# Xenopus tropicalis filamin-B isoform X5 (flnb) [A0A8J0R1A6]

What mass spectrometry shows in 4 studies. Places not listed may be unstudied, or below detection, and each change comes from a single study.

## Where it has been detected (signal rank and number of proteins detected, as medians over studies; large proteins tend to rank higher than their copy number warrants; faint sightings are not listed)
• toe tip with claw | rank 170 of 2100 (1 study)
• stratum corneum | rank 63 of 290 (1 study)
• toe tip | rank 190 of 2300 (1 study)
• back skin | rank 280 of 2100 (1 study)
• embryo | rank 650 of 1900 (1 study)

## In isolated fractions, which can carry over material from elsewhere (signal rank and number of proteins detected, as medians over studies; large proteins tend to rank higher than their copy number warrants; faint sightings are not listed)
• skin, stratum corneum | rank 43 of 1200 (1 study)

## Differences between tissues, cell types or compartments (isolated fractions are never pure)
• clawed inner toe tips vs back skin — Xenopus tropicalis — 1.8x higher (n=3)